# Compounds annotated in washed grapefruit peel (Citrus x paradisi) by LC-MS/MS

The outer skin of grapefruit that had been polluted on its surface was washed and kept unexposed to air, then extracted with ethanol. The extract was analysed by reversed-phase liquid chromatography with tandem mass spectrometry in positive ion mode. Compounds were named by matching fragment spectra against reference libraries, so only part of the peel's chemistry is captured.

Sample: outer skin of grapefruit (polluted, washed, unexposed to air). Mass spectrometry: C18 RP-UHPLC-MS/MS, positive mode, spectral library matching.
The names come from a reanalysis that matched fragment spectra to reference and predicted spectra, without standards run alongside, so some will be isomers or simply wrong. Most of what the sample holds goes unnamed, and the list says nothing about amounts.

- 1-beta-D-Glucopyranosyl-tryptophan
- Citropten
- Gardenin A
- N-Methyltyramine
- N6-Threonylcarbamoyladenosine
- Oxypeucedanin
- Phenylacetylaspartic acid
- Phenylalanine
- Sinapic acid
- Tryptophan
- Tyrosine

Citropten and oxypeucedanin are coumarins typical of Citrus peel. Gardenin A is a polymethoxylated flavone, a class that Citrus peel accumulates, and the match may stand for a closely related isomer. The nature of the surface pollution is not specified.